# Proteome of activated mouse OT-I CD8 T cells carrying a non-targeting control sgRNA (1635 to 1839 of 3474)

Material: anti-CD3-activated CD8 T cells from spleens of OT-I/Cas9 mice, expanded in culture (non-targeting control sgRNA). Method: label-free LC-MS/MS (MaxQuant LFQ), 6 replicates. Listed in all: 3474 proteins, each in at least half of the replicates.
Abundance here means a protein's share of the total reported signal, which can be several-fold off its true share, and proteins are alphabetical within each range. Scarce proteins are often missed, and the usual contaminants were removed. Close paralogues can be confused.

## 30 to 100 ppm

| symbol | accession |
| --- | --- |
| Acaca | Q5SWU9 |
| Acot9/Acot10 | Q9R0X4 |
| Ahcyl2 | Q68FL4 |
| Ak4 | Q9WUR9 |
| Ankle2 | Q6P1H6 |
| Arfgap2 | Q99K28 |
| Arl6ip5 | Q8R5J9 |
| Arl8b | Q9CQW2 |
| Arsb | P50429 |
| Atp2a3 | Q64518 |
| Atp6v1c1 | Q9Z1G3 |
| Atrx | Q61687 |
| B4galnt1 | Q09200 |
| Bnip3 | O55003 |
| Brd4 | Q9ESU6 |
| Bysl | O54825 |
| Carhsp1 | Q9CR86 |
| Cbr1 | P48758 |
| Cdc34 | Q8CFI2 |
| Cdk4 | P30285 |
| Celf1 | P28659 |
| Cherp | Q8CGZ0 |
| Chmp5 | Q9D7S9 |
| Chrac1 | Q9JKP8 |
| Clip1 | Q922J3 |
| Cmc1 | Q9CPZ8 |
| Cmtr1 | Q9DBC3 |
| Cnot1 | Q6ZQ08 |
| Cope | O89079 |
| Cpsf3 | Q9QXK7 |
| Crebbp | P45481 |
| Creld2 | Q9CYA0 |
| Cul3 | Q9JLV5 |
| Cwc22 | Q8C5N3 |
| Cwc25 | Q9DBF7 |
| Cwf19l1 | Q8CI33 |
| Cyc1 | Q9D0M3 |
| Cyth4 | Q80YW0 |
| Czib | Q8BHG2 |
| Ddi2 | A2ADY9 |
| Ddx10 | Q80Y44 |
| Ddx47 | Q9CWX9 |
| Ddx54 | Q8K4L0 |
| Dimt1 | Q9D0D4 |
| Dnajb6 | O54946 |
| Dnajc15 | Q78YY6 |
| Dohh | Q99LN9 |
| Dr1 | Q91WV0 |
| Drg2 | Q9QXB9 |
| Dus3l | Q91XI1 |
| Eif2b5 | Q8CHW4 |
| Eif3k | Q9DBZ5 |
| Elac2 | Q80Y81 |
| Elp4 | Q9ER73 |
| Emc2 | Q9CRD2 |
| Emc3 | Q99KI3 |
| Emc7 | Q9EP72 |
| Eny2 | Q9JIX0 |
| Exosc3 | Q7TQK4 |
| Fam136a | Q9CR98 |
| Fam50a | Q9WV03 |
| Frg1 | P97376 |
| Fxr2 | Q9WVR4 |
| Gapvd1 | Q6PAR5 |
| Gcat | O88986 |
| Gfm1 | Q8K0D5 |
| Ggh | Q9Z0L8 |
| Gigyf2 | Q6Y7W8 |
| Gipc1 | Q9Z0G0 |
| Glg1 | Q61543 |
| Gng5 | Q80SZ7 |
| Golga2 | Q921M4 |
| Golga3 | P55937 |
| Gpsm3 | Q3U1Z5 |
| Gpx4 | O70325 |
| Gtf2e1 | Q9D0D5 |
| Gtf2f1 | Q3THK3 |
| Hells | Q60848 |
| Hip1r | Q9JKY5 |
| Hnrnph2 | P70333 |
| Hnrnpll | Q921F4 |
| Idh2 | P54071 |
| Ints3 | Q7TPD0 |
| Kcnab2 | P62482 |
| Kdm1a | Q6ZQ88 |
| Kif20b | Q80WE4 |
| Kif22 | Q3V300 |
| Krr1 | Q8BGA5 |
| Lamtor3 | O88653 |
| Lgals3bp | Q07797 |
| Limd2 | Q8BGB5 |
| Lmnb2 | P21619 |
| Lsm12 | Q9D0R8 |
| Lsm3 | P62311 |
| Lsm7 | Q9CQQ8 |
| Ly9 | Q01965 |
| Mad1l1 | Q9WTX8 |
| Mak16 | Q8BGS0 |
| Map2k4 | P47809 |
| Mrpl20 | Q9CQL4 |
| Mrpl40 | Q9Z2Q5 |
| Mrps22 | Q9CXW2 |
| Mvb12a | Q78HU3 |
| Mvd | Q99JF5 |
| Myo1f | P70248 |
| Napg | Q9CWZ7 |
| Ndufa7 | Q9Z1P6 |
| Ndufa9 | Q9DC69 |
| Ndufs2 | Q91WD5 |
| Ndufs3 | Q9DCT2 |
| Ndufs4 | Q9CXZ1 |
| Ndufs5 | Q99LY9 |
| Nfil3 | O08750 |
| Ngdn | Q9DB96 |
| Nipsnap1 | O55125 |
| Nob1 | Q8BW10 |
| Nol12 | Q8BG17 |
| Nol7 | Q9D7Z3 |
| Npepps | Q11011 |
| Nras | P08556 |
| Nup155 | Q99P88 |
| Nup88 | Q8CEC0 |
| Ogfr | Q99PG2 |
| Pbk | Q9JJ78 |
| Pelp1 | Q9DBD5 |
| Pgp | Q8CHP8 |
| Pitpna | P53810 |
| Pitrm1 | Q8K411 |
| Plekha2 | Q9ERS5 |
| Plekhh1 | Q80TI1 |
| Plin3 | Q9DBG5 |
| Pmm2 | Q9Z2M7 |
| Pmvk | Q9D1G2 |
| Pole3 | Q9JKP7 |
| Polr1a | O35134 |
| Por | P37040 |
| Ppme1 | Q8BVQ5 |
| Prpf18 | Q8BM39 |
| Prpsap2 | Q8R574 |
| Psmg1 | Q9JK23 |
| Psrc1 | Q9D0P7 |
| Ptpa | P58389 |
| Pura | P42669 |
| Pwp1 | Q99LL5 |
| Pxn | Q8VI36 |
| Rab14 | Q91V41 |
| Rab18 | P35293 |
| Rae1 | Q8C570 |
| Rbms1/Rbms3 | Q91W59 |
| Rcn1 | Q05186 |
| Rfc3 | Q8R323 |
| Rnmt | Q9D0L8 |
| Rpia | P47968 |
| Rps6ka3 | P18654 |
| Rrm2 | P11157 |
| Sart1 | Q9Z315 |
| Sec13 | Q9D1M0 |
| Sec23ip | Q6NZC7 |
| Selenoh | Q3UQA7 |
| Sema4d | O09126 |
| Sh2d1a | O88890 |
| Sh3gl1 | Q62419 |
| Skic8 | Q9ERF3 |
| Sltm | Q8CH25 |
| Slx9 | P58468 |
| Smap2 | Q7TN29 |
| Smarcb1 | Q9Z0H3 |
| Sms | P97355 |
| Snx12 | O70493 |
| Snx5 | Q9D8U8 |
| Spcs3 | Q6ZWQ7 |
| Sptlc1 | O35704 |
| Srp19 | Q9D7A6 |
| Ssbp1 | Q9CYR0 |
| Ssr4 | Q62186 |
| Ssu72 | Q9CY97 |
| Stambpl1 | Q76N33 |
| Stk10 | O55098 |
| Stxbp2 | Q64324 |
| Suz12 | Q80U70 |
| Tfam | P40630 |
| Thoc1 | Q8R3N6 |
| Tigar | Q8BZA9 |
| Tiprl | Q8BH58 |
| Tnfrsf8 | Q60846 |
| Tomm22 | Q9CPQ3 |
| Tomm40 | Q9QYA2 |
| Trnt1 | Q8K1J6 |
| Tsfm | Q9CZR8 |
| Tsn | Q62348 |
| Txndc9 | Q9CQ79 |
| Ube2c | Q9D1C1 |
| Ubqln1 | Q8R317 |
| Ubxn7 | Q6P5G6 |
| Ufc1 | Q9CR09 |
| Ugp2 | Q91ZJ5 |
| Usp25 | P57080 |
| Usp3 | Q91W36 |
| Utp23 | Q9CX11 |
| Wasf2 | Q8BH43 |
| Xpnpep1 | Q6P1B1 |
| Zc3h14 | Q8BJ05 |
| Zc3h18 | Q0P678 |
| Znf593 | Q9DB42 |
| Znrd2 | P56873 |